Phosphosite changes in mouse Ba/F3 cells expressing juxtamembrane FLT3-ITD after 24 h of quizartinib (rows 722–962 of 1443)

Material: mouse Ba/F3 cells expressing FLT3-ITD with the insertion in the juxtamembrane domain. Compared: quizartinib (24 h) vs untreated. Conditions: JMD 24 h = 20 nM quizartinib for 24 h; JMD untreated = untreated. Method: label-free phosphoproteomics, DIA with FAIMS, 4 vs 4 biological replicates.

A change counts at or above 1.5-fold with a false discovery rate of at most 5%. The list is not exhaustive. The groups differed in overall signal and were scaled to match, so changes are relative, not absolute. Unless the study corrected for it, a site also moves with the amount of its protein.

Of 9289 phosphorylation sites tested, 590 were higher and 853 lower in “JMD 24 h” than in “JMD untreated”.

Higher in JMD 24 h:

| gene name | site | accession | name | fold change | q |
| --- | --- | --- | --- | --- | --- |
| Akap13 | S1569 | E9Q394 | A-kinase anchor protein 13 | 1.9-fold | 0.02 |
| Mff | S146 | Q6PCP5 | Mitochondrial fission factor | 1.9-fold | 0.01 |
| Ncoa2 | S699 | Q61026 | Nuclear receptor coactivator 2 | 1.9-fold | 0.02 |
| Smarca4 | S610 | Q3TKT4 | SWI/SNF-related matrix-associated actin-dependent regulator of chromatin subfamily A member 4 | 1.9-fold | 0.03 |
| Actb/Actg2/Acta2/… | S239 | P60710 | Actin, cytoplasmic 1 | 1.9-fold | 0.03 |
| Mettl26 | S149 | Q9DCS2 | Methyltransferase-like 26 | 1.9-fold | 0.03 |
| Bach1 | S448 | P97302 | Transcription regulator protein BACH1 | 1.9-fold | 0.02 |
| Klc1 | S459 | O88447 | Kinesin light chain 1 | 1.9-fold | 0.02 |
| Hcls1 | S333 | P49710 | Hematopoietic lineage cell-specific protein | 1.9-fold | 0.02 |
| Epb41l2 | S116 | O70318 | Band 4.1-like protein 2 | 1.9-fold | 0.03 |
| Ints3 | S500 | Q7TPD0 | Integrator complex subunit 3 | 1.9-fold | 0.01 |
| Usp8 | S153 | Q80U87 | Ubiquitin carboxyl-terminal hydrolase 8 | 1.9-fold | 0.02 |
| Zc3h13 | S209 | E9Q784 | Zinc finger CCCH domain-containing protein 13 | 1.9-fold | 0.01 |
| Pcyt1a | S329 | P49586 | Choline-phosphate cytidylyltransferase A | 1.9-fold | 0.03 |
| Zc3h4 | S1270 | Q6ZPZ3 | Zinc finger CCCH domain-containing protein 4 | 1.9-fold | 0.01 |
| Taf1 | S1176 | Q80UV9 | Transcription initiation factor TFIID subunit 1 | 1.9-fold | 0.008 |
| Smarca2 | S1382 | Q6DIC0 | SWI/SNF-related matrix-associated actin-dependent regulator of chromatin subfamily A member 2 | 1.9-fold | 0.01 |
| Spn | S328 | P15702 | Leukosialin | 1.9-fold | 0.05 |
| Smarcc2 | S347 | Q6PDG5 | SWI/SNF complex subunit SMARCC2 | 1.9-fold | 0.03 |
| Atp8a1 | S29 | P70704 | Phospholipid-transporting ATPase IA | 1.9-fold | 0.03 |
| Ikzf2 | S399 | P81183 | Zinc finger protein Helios | 1.9-fold | 0.04 |
| Prcc | S157 | Q9EQC8 | Papillary Renal Cell carcinoma (Translocation-associated) | 1.9-fold | 0.03 |
| Slc43a1 | S267 | Q8BSM7 | Large neutral amino acids transporter small subunit 3 | 1.9-fold | 0.02 |
| Dpf2 | S142 | Q61103 | Zinc finger protein ubi-d4 | 1.9-fold | 0.02 |
| Ralgapa1 | S859 | Q6GYP7 | Ral GTPase-activating protein subunit alpha-1 | 1.9-fold | 0.02 |
| Micall1 | S647 | Q8BGT6 | MICAL-like protein 1 | 1.9-fold | 0.03 |
| Parn | S573 | Q8VDG3 | Poly(A)-specific ribonuclease PARN | 1.9-fold | 0.02 |
| Srrm2 | S1668 | Q8BTI8 | Serine/arginine repetitive matrix protein 2 | 1.9-fold | 0.05 |
| Srrm2 | S1669 | Q8BTI8 | Serine/arginine repetitive matrix protein 2 | 1.9-fold | 0.03 |
| Znf394 | S130 | Q9Z1D9 | Zinc finger protein 394 | 1.9-fold | 0.02 |
| Rpl34 | S12 | Q9D1R9 | Large ribosomal subunit protein eL34 | 1.9-fold | 0.02 |
| Fyb1 | S28 | O35601 | FYN-binding protein 1 | 1.9-fold | 0.01 |
| Set | S160 | Q9EQU5 | Protein SET | 1.9-fold | 0.02 |
| Tmsb4x | T40 | P20065 | Thymosin beta-4 | 1.8-fold | 0.03 |
| Set | S7 | Q9EQU5 | Protein SET | 1.8-fold | 0.02 |
| Efr3a | S363 | Q8BG67 | Protein EFR3 homolog A | 1.8-fold | 0.02 |
| Mrgbp | S191 | Q9DAT2 | MRG/MORF4L-binding protein | 1.8-fold | 0.04 |
| Trpm7 | S1300 | Q923J1 | Transient receptor potential cation channel subfamily M member 7 | 1.8-fold | 0.02 |
| Tlk1 | S20 | Q8C0V0 | Serine/threonine-protein kinase tousled-like 1 | 1.8-fold | 0.01 |
| Crtc3 | S162 | Q91X84 | CREB-regulated transcription coactivator 3 | 1.8-fold | 0.03 |
| Pabir1 | S140 | Q9DB52 | P2R1A-PPP2R2A-interacting phosphatase regulator 1 | 1.8-fold | 0.03 |
| Prkcd | S643 | P28867 | Protein kinase C delta type | 1.8-fold | 0.04 |
| Chd8 | S2070 | Q09XV5 | Chromodomain-helicase-DNA-binding protein 8 | 1.8-fold | 0.05 |
| Cblb | S480 | Q3TTA7 | E3 ubiquitin-protein ligase CBL-B | 1.8-fold | 0.04 |
| Wapl | S226 | Q65Z40 | Wings apart-like protein homolog | 1.8-fold | 0.02 |
| Apeh | S187 | Q8R146 | Acylamino-acid-releasing enzyme | 1.8-fold | 0.02 |
| Stt3b | S495 | Q3TDQ1 | Dolichyl-diphosphooligosaccharide--protein glycosyltransferase subunit STT3B | 1.8-fold | 0.02 |
| Zfpm1 | S803 | O35615 | Zinc finger protein ZFPM1 | 1.8-fold | 0.03 |
| Clip2 | S924 | Q9Z0H8 | CAP-Gly domain-containing linker protein 2 | 1.8-fold | 0.04 |
| Msantd2 | S48 | Q6NZR2 | Myb/SANT-like DNA-binding domain-containing protein 2 | 1.8-fold | 0.04 |
| Ndrg1 | S2 | Q62433 | Protein NDRG1 | 1.8-fold | 0.03 |
| Arid4a | S560 and/or S564 | F8VPQ2 | AT-rich interactive domain-containing protein 4A | 1.8-fold | 0.04 |
| Setd1b | S1136 | Q8CFT2 | Histone-lysine N-methyltransferase SETD1B | 1.8-fold | 0.04 |
| Gtf3c4 | S17 | Q8BMQ2 | General transcription factor 3C polypeptide 4 | 1.8-fold | 0.02 |
| Srrm1 | S793 | Q52KI8 | Serine/arginine repetitive matrix protein 1 | 1.8-fold | 0.02 |
| Miga2 | S276 | Q8BK03 | Mitoguardin 2 | 1.8-fold | 0.01 |
| Rprd1a | S156 | Q8VDS4 | Regulation of nuclear pre-mRNA domain-containing protein 1A | 1.8-fold | 0.02 |
| Arid4b | S668 | A2CG63 | AT-rich interactive domain-containing protein 4B | 1.8-fold | 0.03 |
| Speg | S2004 | Q62407 | Striated muscle-specific serine/threonine-protein kinase | 1.8-fold | 0.04 |
| Znf652 | S57 | Q5DU09 | Zinc finger protein 652 | 1.8-fold | 0.02 |
| Brd8 | S456 | Q8R3B7 | Bromodomain-containing protein 8 | 1.8-fold | 0.01 |
| Pcyt1a | S347 | P49586 | Choline-phosphate cytidylyltransferase A | 1.8-fold | 0.02 |
| Slc25a4/Slc25a5 | S42 | P48962 | ADP/ATP translocase 1 | 1.8-fold | 0.02 |
| Dnajc19 | S70 | Q9CQV7 | Mitochondrial import inner membrane translocase subunit TIM14 | 1.8-fold | 0.03 |
| Ralgapa1 | S796 | Q6GYP7 | Ral GTPase-activating protein subunit alpha-1 | 1.8-fold | 0.02 |
| Zmynd8 | S461 | Q3UH28 | Zinc finger, MYND-type containing 8 | 1.8-fold | 0.05 |
| Hdgfl2 | S628 | Q3UMU9 | Hepatoma-derived growth factor-related protein 2 | 1.8-fold | 0.01 |
| Hdgf | S165 | P51859 | Hepatoma-derived growth factor | 1.8-fold | 0.02 |
| Rpl30 | S13 | P62889 | Large ribosomal subunit protein eL30 | 1.8-fold | 0.04 |
| Epb41l2 | S201 | O70318 | Band 4.1-like protein 2 | 1.8-fold | 0.02 |
| Ubn2 | S1091 | Q80WC1 | Ubinuclein-2 | 1.8-fold | 0.02 |
| Nipbl | S2666 | Q6KCD5 | Nipped-B-like protein | 1.8-fold | 0.02 |
| Srrm2 | S1355 | Q8BTI8 | Serine/arginine repetitive matrix protein 2 | 1.8-fold | 0.02 |
| Bptf | S2468 | A2A654 | Bromodomain PHD finger transcription factor | 1.8-fold | 0.03 |
| Fam117a | S67 | Q7TNF9 | Protein FAM117A | 1.8-fold | 0.03 |
| Asf1a | S166 | Q9CQE6 | Histone chaperone ASF1A | 1.8-fold | 0.05 |
| Setd1b | S1143 | Q8CFT2 | Histone-lysine N-methyltransferase SETD1B | 1.8-fold | 0.04 |
| Ppp1r10 | S382 | Q80W00 | Serine/threonine-protein phosphatase 1 regulatory subunit 10 | 1.8-fold | 0.02 |
| Uba1 | S835 | Q02053 | Ubiquitin-like modifier-activating enzyme 1 | 1.8-fold | 0.01 |
| Mki67 | S2757 | E9PVX6 | Proliferation marker protein Ki-67 | 1.8-fold | 0.03 |
| Xpc | S93 | P51612 | DNA repair protein complementing XP-C cells homolog | 1.8-fold | 0.02 |
| Ints12 | S127 | Q9D168 | Integrator complex subunit 12 | 1.8-fold | 0.03 |
| Babam1 | S53 | Q3UI43 | BRISC and BRCA1-A complex member 1 | 1.8-fold | 0.03 |
| Arfgap3 | S241 | Q9D8S3 | ADP-ribosylation factor GTPase-activating protein 3 | 1.8-fold | 0.03 |
| Rer1 | S95 | Q9CQU3 | Protein RER1 | 1.8-fold | 0.05 |
| Mdn1 | S4927 | A2ANY6 | Midasin | 1.8-fold | 0.05 |
| Sin3a | S1113 | Q60520 | Paired amphipathic helix protein Sin3a | 1.8-fold | 0.01 |
| Ubr4 | S3111 | A2AN08 | E3 ubiquitin-protein ligase UBR4 | 1.8-fold | 0.02 |
| Atm | S1987 | Q62388 | Serine-protein kinase ATM | 1.8-fold | 0.02 |
| Ell2 | S501 | Q3UKU1 | RNA polymerase II elongation factor ELL2 | 1.8-fold | 0.01 |
| Lyn | S19 | P25911 | Tyrosine-protein kinase Lyn | 1.8-fold | 0.02 |
| Numa1 | S398 | E9Q7G0 | Nuclear mitotic apparatus protein 1 | 1.8-fold | 0.04 |
| Prkra | S18 | Q9WTX2 | Interferon-inducible double-stranded RNA-dependent protein kinase activator A | 1.8-fold | 0.02 |
| Hrh1 | S344 | P70174 | Histamine H1 receptor | 1.8-fold | 0.02 |
| Ncor1 | S1993 | Q60974 | Nuclear receptor corepressor 1 | 1.8-fold | 0.01 |
| Sytl1 | S397 | Q99N80 | Synaptotagmin-like protein 1 | 1.8-fold | 0.01 |
| Vgll4 | S259 | Q80V24 | Transcription cofactor vestigial-like protein 4 | 1.7-fold | 0.03 |
| Git2 | S393 | Q9JLQ2 | ARF GTPase-activating protein GIT2 | 1.7-fold | 0.03 |
| Fam234a | S21 | Q8C0Z1 | Protein FAM234A | 1.7-fold | 0.03 |
| Zfp62 | S881 | Q8C827 | Zinc finger protein 62 | 1.7-fold | 0.04 |
| Irf3 | S131 | P70671 | Interferon regulatory factor 3 | 1.7-fold | 0.05 |
| Crebbp | S120 | P45481 | Histone lysine acetyltransferase CREBBP | 1.7-fold | 0.04 |
| Ncoa1 | S22 | P70365 | Nuclear receptor coactivator 1 | 1.7-fold | 0.02 |
| Sin3a | S941 | Q60520 | Paired amphipathic helix protein Sin3a | 1.7-fold | 0.02 |
| Med1 | T1051 | Q925J9 | Mediator of RNA polymerase II transcription subunit 1 | 1.7-fold | 0.04 |
| Esyt2 | S650 | Q3TZZ7 | Extended synaptotagmin-2 | 1.7-fold | 0.03 |
| Arhgap6 | S335 | O54834 | Rho GTPase-activating protein 6 | 1.7-fold | 0.03 |
| Znf740 | S19 | Q6NZQ6 | Zinc finger protein 740 | 1.7-fold | 0.02 |
| Runx1 | S21 | Q03347 | Runt-related transcription factor 1 | 1.7-fold | 0.02 |
| Hmga1 | S2 | P17095 | High mobility group protein HMG-I/HMG-Y | 1.7-fold | 0.04 |
| Znf638 | S1105 | Q61464 | Zinc finger protein 638 | 1.7-fold | 0.03 |
| Arhgap1 | S223 | Q5FWK3 | Rho GTPase-activating protein 1 | 1.7-fold | 0.02 |
| Slc9a1 | S697 | Q61165 | Sodium/hydrogen exchanger 1 | 1.7-fold | 0.04 |
| Resf1 | S642 | Q5DTW7 | Retroelement silencing factor 1 | 1.7-fold | 0.02 |
| Hnrnpul2 | T163 | Q00PI9 | Heterogeneous nuclear ribonucleoprotein U-like protein 2 | 1.7-fold | 0.02 |
| Taf3 | T797 | Q5HZG4 | Transcription initiation factor TFIID subunit 3 | 1.7-fold | 0.03 |
| Ubr5 | S2005 | Q80TP3 | E3 ubiquitin-protein ligase UBR5 | 1.7-fold | 0.02 |
| Ralgapa1 | S739 | Q6GYP7 | Ral GTPase-activating protein subunit alpha-1 | 1.7-fold | 0.02 |
| Dtx3l | S9 | Q3UIR3 | E3 ubiquitin-protein ligase DTX3L | 1.7-fold | 0.01 |
| Gpatch8 | S1206 | A2A6A1 | G patch domain-containing protein 8 | 1.7-fold | 0.02 |
| Set | S62 | Q9EQU5 | Protein SET | 1.7-fold | 0.03 |

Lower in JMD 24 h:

| gene name | site | protein id | name | fold change | q |
| --- | --- | --- | --- | --- | --- |
| Tcf12 | S583 | Q61286 | Transcription factor 12 | 2.5-fold | 0.02 |
| Usp42 | S1227 | B2RQC2 | Ubiquitin carboxyl-terminal hydrolase 42 | 2.5-fold | 0.05 |
| Usp42 | S1230 | B2RQC2 | Ubiquitin carboxyl-terminal hydrolase 42 | 2.5-fold | 0.05 |
| Eif4ebp1 | T36 | Q60876 | Eukaryotic translation initiation factor 4E-binding protein 1 | 2.5-fold | 0.03 |
| Mta1 | S576 | Q8K4B0 | Metastasis-associated protein MTA1 | 2.5-fold | 0.01 |
| Ubr5 | S2479 | Q80TP3 | E3 ubiquitin-protein ligase UBR5 | 2.5-fold | 0.03 |
| Pkn2 | S582 | Q8BWW9 | Serine/threonine-protein kinase N2 | 2.5-fold | 0.05 |
| Znf106 | S878 | O88466 | Zinc finger protein 106 | 2.5-fold | 0.02 |
| Atrx | S2471 | Q61687 | Transcriptional regulator ATRX | 2.5-fold | 0.01 |
| Srrm2 | S1315 | Q8BTI8 | Serine/arginine repetitive matrix protein 2 | 2.5-fold | 0.01 |
| Tpx2 | S486 | A2APB8 | Targeting protein for Xklp2 | 2.5-fold | 0.009 |
| Cenpc | S297 | P49452 | Centromere protein C | 2.5-fold | 0.01 |
| Ticrr | S919 | Q8BQ33 | Treslin | 2.4-fold | 0.02 |
| Ddx21 | S192 | Q9JIK5 | Nucleolar RNA helicase 2 | 2.4-fold | 0.04 |
| Nufip1 | S394 | Q9QXX8 | FMR1-interacting protein NUFIP1 | 2.4-fold | 0.01 |
| Cdca2 | S758 | Q14B71 | Cell division cycle-associated protein 2 | 2.4-fold | 0.008 |
| Znf106 | T1383 | O88466 | Zinc finger protein 106 | 2.4-fold | 0.01 |
| Fam193b | S764 | Q3U2K0 | Protein FAM193B | 2.4-fold | 0.05 |
| Nbeal2 | T1855 | Q6ZQA0 | Neurobeachin-like protein 2 | 2.4-fold | 0.04 |
| Ei24 | S330 | Q61070 | Etoposide-induced protein 2.4 | 2.4-fold | 0.01 |
| Ube2o | S836 | Q6ZPJ3 | (E3-independent) E2 ubiquitin-conjugating enzyme UBE2O | 2.4-fold | 0.01 |
| Gpatch4 | T138 | Q3TFK5 | G patch domain-containing protein 4 | 2.4-fold | 0.04 |
| Mcrip1 | S18 | Q3UGS4 | Mapk-regulated corepressor-interacting protein 1 | 2.4-fold | 0.05 |
| Tbc1d4 | S348 | Q8BYJ6 | TBC1 domain family member 4 | 2.4-fold | 0.02 |
| Ptpn12 | S748 | P35831 | Tyrosine-protein phosphatase non-receptor type 12 | 2.4-fold | 0.02 |
| Gps1 | T459 | Q99LD4 | COP9 signalosome complex subunit 1 | 2.4-fold | 0.01 |
| Nmd3 | S468 | Q99L48 | 60S ribosomal export protein NMD3 | 2.4-fold | 0.03 |
| Pitpnm1 | S600 | O35954 | Membrane-associated phosphatidylinositol transfer protein 1 | 2.4-fold | 0.02 |
| Rplp2 | S79 | P99027 | Large ribosomal subunit protein P2 | 2.4-fold | 0.02 |
| Ppp1r18 | S234 | Q8BQ30 | Phostensin | 2.4-fold | 0.02 |
| Zc3hc1 | S406 | Q80YV2 | Zinc finger C3HC-type protein 1 | 2.4-fold | 0.008 |
| Phf10 | S320 | Q9D8M7 | PHD finger protein 10 | 2.4-fold | 0.02 |
| Bacc1 | S96 | Q9DCT6 | BPTF-associated chromatin complex component 1 | 2.4-fold | 0.01 |
| Mcm2 | S26 | P97310 | DNA replication licensing factor MCM2 | 2.4-fold | 0.03 |
| Rnf4 | S99 | Q9QZS2 | E3 ubiquitin-protein ligase RNF4 | 2.4-fold | 0.02 |
| Pdxdc1 | S748 | Q99K01 | Pyridoxal-dependent decarboxylase domain-containing protein 1 | 2.4-fold | 0.03 |
| A630001G21Rik | S115 | Q3UTB2 | RIKEN cDNA A630001G21 gene | 2.4-fold | 0.01 |
| Bicd2 | S411 | Q921C5 | Protein bicaudal D homolog 2 | 2.4-fold | 0.04 |
| Ube4b | S31 | Q9ES00 | Ubiquitin conjugation factor E4 B | 2.4-fold | 0.008 |
| Llgl1 | S982 | Q80Y17 | Lethal(2) giant larvae protein homolog 1 | 2.4-fold | 0.01 |
| Top2a | S4 | Q01320 | DNA topoisomerase 2-alpha | 2.3-fold | 0.04 |
| Lig3 | S211 | P97386 | DNA ligase 3 | 2.3-fold | 0.01 |
| Pcm1 | S1571 | Q9R0L6 | Pericentriolar material 1 protein | 2.3-fold | 0.03 |
| Atrx | S691 | Q61687 | Transcriptional regulator ATRX | 2.3-fold | 0.01 |
| Chaf1b | S456 | Q9D0N7 | Chromatin assembly factor 1 subunit B | 2.3-fold | 0.02 |
| Vps50 | S494 | Q8CI71 | Syndetin | 2.3-fold | 0.03 |
| Sipa1l1 | S1544 | Q8C0T5 | Signal-induced proliferation-associated 1-like protein 1 | 2.3-fold | 0.03 |
| Baz2b | S1437 | A2AUY4 | Bromodomain adjacent to zinc finger domain protein 2B | 2.3-fold | 0.01 |
| Mybbp1a | T1256 | Q7TPV4 | Myb-binding protein 1A | 2.3-fold | 0.04 |
| Kif20b | S1710 | Q80WE4 | Kinesin-like protein KIF20B | 2.3-fold | 0.02 |
| Atf7 | T51 | Q8R0S1 | Cyclic AMP-dependent transcription factor ATF-7 | 2.3-fold | 0.02 |
| Pds5b | T1368 | Q4VA53 | Sister chromatid cohesion protein PDS5 homolog B | 2.3-fold | 0.02 |
| Sdad1 | S585 | Q80UZ2 | Protein SDA1 homolog | 2.3-fold | 0.04 |
| Lima1 | S360 | Q9ERG0 | LIM domain and actin-binding protein 1 | 2.3-fold | 0.02 |
| Ddx20 | S472 | Q9JJY4 | Probable ATP-dependent RNA helicase DDX20 | 2.3-fold | 0.05 |
| Ankhd1 | S1678 | E9Q1M6 | Ankyrin repeat and KH domain containing 1 | 2.3-fold | 0.008 |
| Map3k2 | S514 | Q61083 | Mitogen-activated protein kinase kinase kinase 2 | 2.3-fold | 0.01 |
| Cnot3 | S299 | Q8K0V4 | CCR4-NOT transcription complex subunit 3 | 2.3-fold | 0.03 |
| Tpx2 | S737 | A2APB8 | Targeting protein for Xklp2 | 2.3-fold | 0.02 |
| Nup35 | S66 | Q8R4R6 | Nucleoporin NUP35 | 2.3-fold | 0.04 |
| Ahctf1 | S1381 | Q8CJF7 | Protein ELYS | 2.3-fold | 0.01 |
| Pcm1 | T1847 | Q9R0L6 | Pericentriolar material 1 protein | 2.3-fold | 0.01 |
| Camsap1 | S1133 | A2AHC3 | Calmodulin-regulated spectrin-associated protein 1 | 2.3-fold | 0.01 |
| Kdm2a | T713 | P59997 | Lysine-specific demethylase 2A | 2.3-fold | 0.04 |
| Sos1 | T1249 | Q62245 | Son of sevenless homolog 1 | 2.3-fold | 0.03 |
| Supt3 | T326 | Q8BVY4 | SPT3, SAGA and STAGA complex component | 2.3-fold | 0.03 |
| Eif4b | S445 | Q8BGD9 | Eukaryotic translation initiation factor 4B | 2.3-fold | 0.02 |
| Ndrg3 | S331 | Q9QYF9 | Protein NDRG3 | 2.3-fold | 0.01 |
| Atg2b | S496 | Q80XK6 | Autophagy-related protein 2 homolog B | 2.3-fold | 0.02 |
| Bcl9 | S104 | Q9D219 | B-cell CLL/lymphoma 9 protein | 2.3-fold | 0.01 |
| Ei24 | S326 | Q61070 | Etoposide-induced protein 2.4 | 2.3-fold | 0.01 |
| Ftsj3 | S576 | Q9DBE9 | pre-rRNA 2'-O-ribose RNA methyltransferase FTSJ3 | 2.3-fold | 0.03 |
| Tacc3 | S71 | Q9JJ11 | Transforming acidic coiled-coil-containing protein 3 | 2.3-fold | 0.01 |
| Rictor | S21 | Q6QI06 | Rapamycin-insensitive companion of mTOR | 2.3-fold | 0.01 |
| Tbc1d15 | S662 | Q9CXF4 | TBC1 domain family member 15 | 2.3-fold | 0.007 |
| Tnip1 | S73 | Q9WUU8 | TNFAIP3-interacting protein 1 | 2.3-fold | 0.02 |
| Stmn1 | S25 | P54227 | Stathmin | 2.3-fold | 0.03 |
| Sipa1l1 | S1547 | Q8C0T5 | Signal-induced proliferation-associated 1-like protein 1 | 2.3-fold | 0.03 |
| Cenpf | S827 | E9Q3P4 | Centromere protein F | 2.3-fold | 0.03 |
| H1-4 | T18 | P43274 | Histone H1.4 | 2.3-fold | 0.02 |
| Mff | S131 | Q6PCP5 | Mitochondrial fission factor | 2.3-fold | 0.03 |
| Rnf4 | S98 | Q9QZS2 | E3 ubiquitin-protein ligase RNF4 | 2.3-fold | 0.03 |
| Cic | S2299 | Q924A2 | Protein capicua homolog | 2.3-fold | 0.04 |
| Ptdss2 | S12 | Q9Z1X2 | Phosphatidylserine synthase 2 | 2.3-fold | 0.03 |
| Fbxo42 | S365 | Q6PDJ6 | F-box only protein 42 | 2.3-fold | 0.05 |
| Cenpu | S182 | Q8C4M7 | Centromere protein U | 2.3-fold | 0.01 |
| Cenpf | S247 | E9Q3P4 | Centromere protein F | 2.3-fold | 0.01 |
| Myo9b | S1371 | Q9QY06 | Unconventional myosin-IXb | 2.3-fold | 0.01 |
| Dnttip2 | S353 | Q8R2M2 | Deoxynucleotidyltransferase terminal-interacting protein 2 | 2.3-fold | 0.02 |
| Ncaph | S25 | Q8C156 | Condensin complex subunit 2 | 2.3-fold | 0.02 |
| Arhgap19 | S444 | Q8BRH3 | Rho GTPase-activating protein 19 | 2.3-fold | 0.02 |
| Eif4g1 | S230 | Q6NZJ6 | Eukaryotic translation initiation factor 4 gamma 1 | 2.2-fold | 0.04 |
| Brca1 | T1199 | P48754 | Breast cancer type 1 susceptibility protein homolog | 2.2-fold | 0.01 |
| Aebp2 | S383 | Q9Z248 | Zinc finger protein AEBP2 | 2.2-fold | 0.03 |
| Huwe1 | S3922 | Q7TMY8 | E3 ubiquitin-protein ligase HUWE1 | 2.2-fold | 0.03 |
| Sec23ip | S600 | Q6NZC7 | SEC23-interacting protein | 2.2-fold | 0.007 |
| Pds5b | S1182 | Q4VA53 | Sister chromatid cohesion protein PDS5 homolog B | 2.2-fold | 0.02 |
| Znrf2 | S18 | Q71FD5 | E3 ubiquitin-protein ligase ZNRF2 | 2.2-fold | 0.02 |
| Lrrc42 | S399 | Q8R2U7 | Leucine-rich repeat-containing protein 42 | 2.2-fold | 0.02 |
| Uimc1 | S689 | Q5U5Q9 | BRCA1-A complex subunit RAP80 | 2.2-fold | 0.008 |
| Stx7 | S129 | O70439 | Syntaxin-7 | 2.2-fold | 0.01 |
| Scaper | S184 | F8VQ70 | S phase cyclin A-associated protein in the ER | 2.2-fold | 0.04 |
| Macf1 | S3082 | Q9QXZ0 | Microtubule-actin cross-linking factor 1, isoforms 1/2/3/4 | 2.2-fold | 0.01 |
| Eif4b | S504 | Q8BGD9 | Eukaryotic translation initiation factor 4B | 2.2-fold | 0.01 |
| Arhgap6 | S365 | O54834 | Rho GTPase-activating protein 6 | 2.2-fold | 0.05 |
| Wdr81 | S1570 | Q5ND34 | WD repeat-containing protein 81 | 2.2-fold | 0.01 |
| Rb1 | T814 | P13405 | Retinoblastoma-associated protein | 2.2-fold | 0.02 |
| Smim13 | S70 | E9Q942 | Small integral membrane protein 13 | 2.2-fold | 0.009 |
| Nup188 | S1719 | Q6ZQH8 | Nucleoporin NUP188 | 2.2-fold | 0.01 |
| Usp42 | S1234 | B2RQC2 | Ubiquitin carboxyl-terminal hydrolase 42 | 2.2-fold | 0.05 |
| Etv3 | S245 and/or S250 | Q8R4Z4 | ETS translocation variant 3 | 2.2-fold | 0.03 |
| Mybbp1a | S1164 | Q7TPV4 | Myb-binding protein 1A | 2.2-fold | 0.01 |
| Ranbp2 | S1830 and/or S1831 | Q9ERU9 | E3 SUMO-protein ligase RanBP2 | 2.2-fold | 0.03 |
| Nop56 | T568 | Q9D6Z1 | Nucleolar protein 56 | 2.2-fold | 0.03 |
| Slx4 | S922 | Q6P1D7 | Structure-specific endonuclease subunit SLX4 | 2.2-fold | 0.03 |
| Fkbp15 | S1157 | Q6P9Q6 | FK506-binding protein 15 | 2.2-fold | 0.02 |
| Filip1l | S1047 | Q6P6L0 | Filamin A-interacting protein 1-like | 2.2-fold | 0.04 |
| Tcof1 | T1114 | O08784 | Treacle protein | 2.2-fold | 0.05 |
| Gatad2b | S335 | Q8VHR5 | Transcriptional repressor p66-beta | 2.2-fold | 0.05 |
| Uvrag | S549 | Q8K245 | UV radiation resistance-associated protein | 2.2-fold | 0.02 |